**Os09g0512700 protein (Os09g0512700) in Oryza sativa**

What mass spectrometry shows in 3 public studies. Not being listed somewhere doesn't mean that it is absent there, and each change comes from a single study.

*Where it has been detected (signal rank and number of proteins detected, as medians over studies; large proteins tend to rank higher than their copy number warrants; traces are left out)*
- seed  rank 2800 of 6000 (1 study)
- shoot (Oryza sativa with Rhizoctonia solani)  rank 2900 of 4300 (1 study)
- leaf  rank 4800 of 7700 (2 studies, 4500 to 5100)

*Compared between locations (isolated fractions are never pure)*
- seed vs leaf [Oryza sativa]: 1.9-fold higher (n=3)